Glycine max A0A0R0KK47 (Coatomer subunit alpha)

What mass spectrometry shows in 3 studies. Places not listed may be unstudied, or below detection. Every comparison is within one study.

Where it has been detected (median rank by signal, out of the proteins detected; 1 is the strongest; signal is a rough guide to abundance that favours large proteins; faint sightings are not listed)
• alternative protein food; rank 1200 of 4300 (1 study)
• leaf; rank 2400 of 7200 (1 study)
• seed; rank 2100 of 3500 (1 study)